## Neurospora crassa Glutamine synthetase (gln-1)

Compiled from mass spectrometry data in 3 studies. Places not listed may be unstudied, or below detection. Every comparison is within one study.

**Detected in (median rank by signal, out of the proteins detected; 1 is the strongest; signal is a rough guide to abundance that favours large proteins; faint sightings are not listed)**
* cultured cells  no. 370 of 3200 (2 studies, 280 to 450)
* mycelium  no. 470 of 3600 (1 study)
* conidia  no. 1700 of 3600 (1 study)